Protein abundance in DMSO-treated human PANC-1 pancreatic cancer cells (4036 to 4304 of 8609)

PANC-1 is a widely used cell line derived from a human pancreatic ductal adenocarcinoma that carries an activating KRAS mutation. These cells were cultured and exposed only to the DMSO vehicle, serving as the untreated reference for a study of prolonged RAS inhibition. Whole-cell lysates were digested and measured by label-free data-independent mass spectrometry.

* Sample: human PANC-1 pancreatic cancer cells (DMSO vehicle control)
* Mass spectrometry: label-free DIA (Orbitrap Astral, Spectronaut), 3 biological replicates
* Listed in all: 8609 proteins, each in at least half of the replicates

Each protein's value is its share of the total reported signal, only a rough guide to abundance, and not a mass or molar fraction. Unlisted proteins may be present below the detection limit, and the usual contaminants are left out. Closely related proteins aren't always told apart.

Phosphatidylinositol 3,4,5-trisphosphate 3-phosphatase and dual-specificity protein phosphatase PTEN (PTEN): 27 ppm; Origin recognition complex subunit 5 (ORC5): 27 ppm; Pumilio homolog 2 (PUM2): 27 ppm; Mitochondrial ribonuclease P catalytic subunit (PRORP): 27 ppm; Bcl-2-like protein 1 (BCL2L1): 27 ppm; Myb-related protein A (MYBL1): 27 ppm; SLIT-ROBO Rho GTPase-activating protein 2 (SRGAP2): 27 ppm; Protein arginine methyltransferase NDUFAF7, mitochondrial (NDUFAF7): 27 ppm; Bromodomain adjacent to zinc finger domain protein 1A (BAZ1A): 27 ppm; Alkaline phosphatase, germ cell type (ALPG): 27 ppm; Sorting nexin-4 (SNX4): 27 ppm; Echinoderm microtubule-associated protein-like 3 (EML3): 27 ppm; Protein FMC1 homolog (FMC1): 27 ppm; NADPH:adrenodoxin oxidoreductase, mitochondrial (FDXR): 27 ppm; Ragulator complex protein LAMTOR2 (LAMTOR2): 27 ppm; Nucleotide triphosphate diphosphatase NUDT15 (NUDT15): 27 ppm; Patatin-like phospholipase domain-containing protein 2 (PNPLA2): 27 ppm; Exosome complex component RRP46 (EXOSC5): 27 ppm; Cysteine desulfurase (NFS1): 27 ppm; Centrosomal protein of 85 kDa (CEP85): 27 ppm; Coiled-coil domain-containing protein 9B (CCDC9B): 27 ppm; Hamartin (TSC1): 27 ppm; WD repeat-containing protein 55 (WDR55): 27 ppm; Phosducin-like protein (PDCL): 27 ppm; MYND-type zinc finger-containing chromatin reader ZMYND8 (ZMYND8): 27 ppm; Type 2 phosphatidylinositol 4,5-bisphosphate 4-phosphatase (PIP4P2): 27 ppm.
rRNA-processing protein FCF1 homolog (FCF1): 27 ppm; Trophoblast glycoprotein (TPBG): 27 ppm; PHD finger protein 3 (PHF3): 27 ppm; Dolichyl-phosphate beta-glucosyltransferase (ALG5): 27 ppm; Elongin-A (ELOA): 27 ppm; Syntaxin-binding protein 1 (STXBP1): 27 ppm; Cytoskeleton-associated protein 2 (CKAP2): 27 ppm; Rho guanine nucleotide exchange factor 11 (ARHGEF11): 27 ppm; DNA polymerase epsilon subunit 4 (POLE4): 27 ppm; GDP-fucose protein O-fucosyltransferase 4 (FUT11): 27 ppm; Gem-associated protein 6 (GEMIN6): 27 ppm; DNA-directed RNA polymerase, mitochondrial (POLRMT): 27 ppm; Glucocorticoid modulatory element-binding protein 1 (GMEB1): 27 ppm; Transmembrane protein 127 (TMEM127): 27 ppm; Mediator of RNA polymerase II transcription subunit 10 (MED10): 27 ppm; Mitogen-activated protein kinase kinase kinase 4 (MAP3K4): 27 ppm; High mobility group protein 20A (HMG20A): 27 ppm; Beta-enolase (ENO3): 27 ppm; Ataxin-2 (ATXN2): 27 ppm; LisH domain-containing protein ARMC9 (ARMC9): 27 ppm; G patch domain-containing protein 11 (GPATCH11): 27 ppm; Nicotinate-nucleotide pyrophosphorylase [carboxylating] (QPRT): 27 ppm; Mitochondrial protein C2orf69 (C2orf69): 27 ppm; Retinoid-binding protein 7 (RBP7): 27 ppm; UDP-glucuronic acid decarboxylase 1 (UXS1): 27 ppm; Ferroptosis suppressor protein 1 (AIFM2): 27 ppm.
Dickkopf-related protein 1 (DKK1): 27 ppm; Protein SCO2 homolog, mitochondrial (SCO2): 27 ppm; Transmembrane protein 19 (TMEM19): 27 ppm; Neurogenic locus notch homolog protein 2 (NOTCH2): 26 ppm; Normal mucosa of esophagus-specific gene 1 protein (NMES1): 26 ppm; Leucine-rich repeat and calponin homology domain-containing protein 1 (LRCH1): 26 ppm; Chromosome alignment-maintaining phosphoprotein 1 (CHAMP1): 26 ppm; Cingulin-like protein 1 (CGNL1): 26 ppm; GA-binding protein subunit beta-1 (GABPB1): 26 ppm; Double-stranded RNA-binding protein Staufen homolog 2 (STAU2): 26 ppm; Syndecan-4 (SDC4): 26 ppm; Mediator of RNA polymerase II transcription subunit 21 (MED21): 26 ppm; Serine/threonine-protein kinase SMG1 (SMG1): 26 ppm; Ankyrin repeat domain-containing protein SOWAHC (SOWAHC): 26 ppm; Phosphorylase b kinase regulatory subunit alpha, skeletal muscle isoform (PHKA1): 26 ppm; OTU domain-containing protein 4 (OTUD4): 26 ppm; Ribonuclease P protein subunit p29 (POP4): 26 ppm; WD repeat domain phosphoinositide-interacting protein 2 (WIPI2): 26 ppm; Biogenesis of lysosome-related organelles complex 1 subunit 3 (BLOC1S3): 26 ppm; Threonylcarbamoyl-AMP synthase (YRDC): 26 ppm; Vacuolar protein sorting-associated protein 11 homolog (VPS11): 26 ppm; Cysteine protease ATG4A (ATG4A): 26 ppm; tRNA-uridine aminocarboxypropyltransferase 2 (DTWD2): 26 ppm; Myocardin-related transcription factor A (MRTFA): 26 ppm; Nebulin (NEB): 26 ppm; Starch-binding domain-containing protein 1 (STBD1): 26 ppm.
Calcium uniporter protein, mitochondrial (MCU): 26 ppm; Probable bifunctional dTTP/UTP pyrophosphatase/methyltransferase protein (ASMTL): 26 ppm; Glutathione S-transferase theta-2 (GSTT2/GSTT2B): 26 ppm; Protein TANC1 (TANC1): 26 ppm; Transmembrane 9 superfamily member 1 (TM9SF1): 26 ppm; Alpha-1,3/1,6-mannosyltransferase ALG2 (ALG2): 26 ppm; Ryanodine receptor 2 (RYR2): 26 ppm; Interferon-induced protein with tetratricopeptide repeats 3 (IFIT3): 26 ppm; NADH-cytochrome b5 reductase 1 (CYB5R1): 26 ppm; Pleckstrin homology domain-containing family O member 2 (PLEKHO2): 26 ppm; Cyclic AMP-responsive element-binding protein 1 (CREB1): 26 ppm; POC1 centriolar protein homolog A (POC1A): 26 ppm; Protein FRG1 (FRG1): 26 ppm; Sorbin and SH3 domain-containing protein 1 (SORBS1): 26 ppm; Phosphatidylinositol-3-phosphate phosphatase MTMR1 (MTMR1): 26 ppm; tRNA-dihydrouridine(20) synthase [NAD(P)+]-like (DUS2): 26 ppm; HIRA-interacting protein 3 (HIRIP3): 26 ppm; Abscission/NoCut checkpoint regulator (ZFYVE19): 26 ppm; Dual specificity protein phosphatase 23 (DUSP23): 26 ppm; Bromodomain adjacent to zinc finger domain protein 2A (BAZ2A): 26 ppm; BTB/POZ domain-containing adapter for CUL3-mediated RhoA degradation protein 3 (KCTD10): 26 ppm; Up-regulator of cell proliferation (URGCP): 26 ppm; Retrotransposon Gag-like protein 5 (RTL5): 26 ppm; TGF-beta-activated kinase 1 and MAP3K7-binding protein 1 (TAB1): 26 ppm; Protein SYS1 homolog (SYS1): 26 ppm; Interferon-induced transmembrane protein 2 (IFITM2): 26 ppm.
Soluble calcium-activated nucleotidase 1 (CANT1): 26 ppm; Coronin-7 (CORO7): 26 ppm; Protein FAM83D (FAM83D): 26 ppm; Pleckstrin homology domain-containing family A member 8 (PLEKHA8): 26 ppm; Vitamin K epoxide reductase complex subunit 1-like protein 1 (VKORC1L1): 26 ppm; Solute carrier family 2, facilitated glucose transporter member 1 (SLC2A1): 26 ppm; F-box/WD repeat-containing protein 11 (FBXW11): 26 ppm; Laminin subunit gamma-1 (LAMC1): 26 ppm; Zinc finger protein 579 (ZNF579): 26 ppm; Antiviral innate immune response effector IFIT1 (IFIT1): 26 ppm; Large ribosomal subunit protein uL16m (MRPL16): 26 ppm; DnaJ homolog subfamily C member 21 (DNAJC21): 26 ppm; Cytohesin-1 (CYTH1): 25 ppm; 2-hydroxyacyl-CoA lyase 1 (HACL1): 25 ppm; Transmembrane protein 209 (TMEM209): 25 ppm; Nitric oxide-associated protein 1 (NOA1): 25 ppm; Endoplasmic reticulum transmembrane helix translocase (ATP13A1): 25 ppm; Recombining binding protein suppressor of hairless (RBPJ): 25 ppm; Probable aminopeptidase NPEPL1 (NPEPL1): 25 ppm; E3 ubiquitin-protein ligase RNF146 (RNF146): 25 ppm; Phosphatidylserine lipase ABHD16A (ABHD16A): 25 ppm; Histone acetyltransferase KAT8 (KAT8): 25 ppm; UAP56-interacting factor (FYTTD1): 25 ppm; Retinol dehydrogenase 14 (RDH14): 25 ppm; Nuclear factor 1 X-type (NFIX): 25 ppm; Protein GOLM2 (GOLM2): 25 ppm.
DnaJ homolog subfamily B member 2 (DNAJB2): 25 ppm; Rho guanine nucleotide exchange factor 12 (ARHGEF12): 25 ppm; Charged multivesicular body protein 2a (CHMP2A): 25 ppm; Centrosome-associated protein CEP250 (CEP250): 25 ppm; Homer protein homolog 3 (HOMER3): 25 ppm; CLIP-associating protein 2 (CLASP2): 25 ppm; Centrosomal protein 20 (CEP20): 25 ppm; Fucose-1-phosphate guanylyltransferase (FPGT): 25 ppm; Bromodomain-containing protein 8 (BRD8): 25 ppm; E3 ubiquitin-protein ligase Midline-1 (MID1): 25 ppm; RUS family member 1 (RUSF1): 25 ppm; Uncharacterized protein C6orf47 (C6orf47): 25 ppm; Dual specificity mitogen-activated protein kinase kinase 4 (MAP2K4): 25 ppm; E3 ubiquitin-protein ligase RNF25 (RNF25): 25 ppm; Retinitis pigmentosa 9 protein (RP9): 25 ppm; Supervillin (SVIL): 25 ppm; Protein FRA10AC1 (FRA10AC1): 25 ppm; Serpin B9 (SERPINB9): 25 ppm; Uridine-cytidine kinase-like 1 (UCKL1): 25 ppm; Calmodulin-regulated spectrin-associated protein 2 (CAMSAP2): 25 ppm; Vacuolar protein sorting-associated protein 45 (VPS45): 25 ppm; CTD small phosphatase-like protein 2 (CTDSPL2): 25 ppm; Ankyrin repeat and LEM domain-containing protein 2 (ANKLE2): 25 ppm; Intermembrane lipid transfer protein VPS13C (VPS13C): 25 ppm; E3 ubiquitin-protein ligase RNF34 (RNF34): 25 ppm; Vacuolar protein sorting-associated protein 53 homolog (VPS53): 25 ppm.
Glucose-induced degradation protein 8 homolog (GID8): 25 ppm; U4/U6.U5 small nuclear ribonucleoprotein 27 kDa protein (SNRNP27): 25 ppm; RNA N(6)-adenosine-methyltransferase METTL16 (METTL16): 25 ppm; Decapping and exoribonuclease protein (DXO): 25 ppm; Coiled-coil domain-containing protein 43 (CCDC43): 25 ppm; Sharpin (SHARPIN): 25 ppm; Elongation factor-like GTPase 1 (EFL1): 25 ppm; PRKR-interacting protein 1 (PRKRIP1): 25 ppm; Cohesin subunit SA-2 (STAG2): 25 ppm; Calmin (CLMN): 25 ppm; Protein yippee-like 5 (YPEL5): 25 ppm; Trafficking protein particle complex subunit 11 (TRAPPC11): 25 ppm; Mitochondrial intermediate peptidase (MIPEP): 25 ppm; rRNA methyltransferase 3, mitochondrial (MRM3): 25 ppm; Zinc finger protein 148 (ZNF148): 25 ppm; DNA polymerase subunit gamma-2 (POLG2): 25 ppm; Protein phosphatase 1 regulatory subunit 12C (PPP1R12C): 25 ppm; Beta-glucuronidase (GUSB): 25 ppm; Fructosamine-3-kinase (FN3K): 24 ppm; Midasin (MDN1): 24 ppm; 1-phosphatidylinositol 3-phosphate 5-kinase (PIKFYVE): 24 ppm; Vitamin K-dependent gamma-carboxylase (GGCX): 24 ppm; Kinesin-like protein KIF13A (KIF13A): 24 ppm; BRISC and BRCA1-A complex member 2 (BABAM2): 24 ppm; Argininosuccinate lyase (ASL): 24 ppm; MICOS complex subunit MIC27 (APOOL): 24 ppm.
ELMO domain-containing protein 2 (ELMOD2): 24 ppm; Small ribosomal subunit protein mS33 (MRPS33): 24 ppm; Nicotinamide/nicotinic acid mononucleotide adenylyltransferase 1 (NMNAT1): 24 ppm; Cdc42 effector protein 4 (CDC42EP4): 24 ppm; Nuclear speckle splicing regulatory protein 1 (NSRP1): 24 ppm; Importin-8 (IPO8): 24 ppm; Mediator of RNA polymerase II transcription subunit 18 (MED18): 24 ppm; Dyslexia-associated protein KIAA0319-like protein (KIAA0319L): 24 ppm; Sphingomyelin phosphodiesterase 4 (SMPD4): 24 ppm; Chromodomain-helicase-DNA-binding protein 8 (CHD8): 24 ppm; RAF proto-oncogene serine/threonine-protein kinase (RAF1): 24 ppm; Cell cycle checkpoint protein RAD1 (RAD1): 24 ppm; RanBP-type and C3HC4-type zinc finger-containing protein 1 (RBCK1): 24 ppm; Apoptosis regulator BAX (BAX): 24 ppm; Slit homolog 3 protein (SLIT3): 24 ppm; Heparan sulfate 2-O-sulfotransferase 1 (HS2ST1): 24 ppm; Zinc finger CCCH domain-containing protein 7A (ZC3H7A): 24 ppm; Death-associated protein kinase 3 (DAPK3): 24 ppm; Torsin-1B (TOR1B): 24 ppm; Axin interactor, dorsalization-associated protein (AIDA): 24 ppm; Protein numb homolog (NUMB): 24 ppm; Uncharacterized protein KIAA2013 (KIAA2013): 24 ppm; DDB1- and CUL4-associated factor 5 (DCAF5): 24 ppm; Tuftelin-interacting protein 11 (TFIP11): 24 ppm; Mitotic checkpoint serine/threonine-protein kinase BUB1 (BUB1): 24 ppm; WAS/WASL-interacting protein family member 2 (WIPF2): 24 ppm.
Kinesin-like protein KIF13B (KIF13B): 24 ppm; Guanylate kinase (GUK1): 24 ppm; D-aminoacyl-tRNA deacylase 1 (DTD1): 24 ppm; HEAT repeat-containing protein 5B (HEATR5B): 24 ppm; Transportin-2 (TNPO2): 24 ppm; RISC-loading complex subunit TARBP2 (TARBP2): 24 ppm; Syntaxin-8 (STX8): 24 ppm; NADH dehydrogenase [ubiquinone] 1 beta subcomplex subunit 4 (NDUFB4): 24 ppm; Ubiquitin carboxyl-terminal hydrolase 28 (USP28): 24 ppm; Striatin-3 (STRN3): 24 ppm; Guanine nucleotide-binding protein-like 3-like protein (GNL3L): 24 ppm; RAD51-associated protein 1 (RAD51AP1): 24 ppm; Protein FAM118B (FAM118B): 24 ppm; DNA-directed RNA polymerase I subunit RPA43 (POLR1F): 24 ppm; Vacuolar protein sorting-associated protein 72 homolog (VPS72): 24 ppm; Cytoplasmic 60S subunit biogenesis factor ZNF622 (ZNF622): 24 ppm; Metastasis-associated protein MTA3 (MTA3): 24 ppm; Protein-S-isoprenylcysteine O-methyltransferase (ICMT): 24 ppm; TBC1 domain family member 17 (TBC1D17): 24 ppm; Thyroid transcription factor 1-associated protein 26 (CCDC59): 24 ppm; G protein-regulated inducer of neurite outgrowth 1 (GPRIN1): 24 ppm; Protein bicaudal D homolog 1 (BICD1): 24 ppm; DnaJ homolog subfamily B member 4 (DNAJB4): 24 ppm; Sodium- and chloride-dependent creatine transporter 1 (SLC6A8): 24 ppm; Myotubularin (MTM1): 24 ppm; Antigen peptide transporter 1 (TAP1): 24 ppm.
Ubiquitin-associated protein 1 (UBAP1): 24 ppm; Protein SSXT (SS18): 24 ppm; Aldehyde dehydrogenase family 16 member A1 (ALDH16A1): 24 ppm; General transcription factor 3C polypeptide 5 (GTF3C5): 24 ppm; Signal peptide peptidase-like 2A (SPPL2A): 24 ppm; Anoctamin-6 (ANO6): 24 ppm; Securin (PTTG1): 24 ppm; Glycerol-3-phosphate dehydrogenase 1-like protein (GPD1L): 24 ppm; MAP/microtubule affinity-regulating kinase 3 (MARK3): 24 ppm; T-complex protein 11-like protein 1 (TCP11L1): 24 ppm; Transmembrane emp24 domain-containing protein 1 (TMED1): 24 ppm; Transmembrane protein 177 (TMEM177): 24 ppm; Transmembrane emp24 domain-containing protein 3 (TMED3): 24 ppm; RAB11-binding protein RELCH (RELCH): 24 ppm; Baculoviral IAP repeat-containing protein 5 (BIRC5): 24 ppm; Splicing factor, arginine/serine-rich 19 (SCAF1): 24 ppm; Ubiquinone biosynthesis O-methyltransferase, mitochondrial (COQ3): 24 ppm; SWI/SNF-related matrix-associated actin-dependent regulator of chromatin subfamily D member 1 (SMARCD1): 24 ppm; Mis18-binding protein 1 (MIS18BP1): 24 ppm; Myotubularin-related protein 12 (MTMR12): 24 ppm; COMM domain-containing protein 5 (COMMD5): 24 ppm; Uncharacterized protein C11orf98 (C11orf98): 24 ppm; Mediator of RNA polymerase II transcription subunit 1 (MED1): 24 ppm; Serine/threonine-protein phosphatase 2A 56 kDa regulatory subunit alpha isoform (PPP2R5A): 23 ppm; Endonuclease/exonuclease/phosphatase family domain-containing protein 1 (EEPD1): 23 ppm; Alpha-1,3-mannosyl-glycoprotein 4-beta-N-acetylglucosaminyltransferase B (MGAT4B): 23 ppm.
Protein zwilch homolog (ZWILCH): 23 ppm; Immediate early response 3-interacting protein 1 (IER3IP1): 23 ppm; Serine/threonine-protein kinase Nek9 (NEK9): 23 ppm; UDP-galactose translocator (SLC35A2): 23 ppm; Pyridoxine-5'-phosphate oxidase (PNPO): 23 ppm; RING-box protein 2 (RNF7): 23 ppm; N-acetylglucosamine-6-phosphate deacetylase (AMDHD2): 23 ppm; Carbonic anhydrase 5B, mitochondrial (CA5B): 23 ppm; CUE domain-containing protein 2 (CUEDC2): 23 ppm.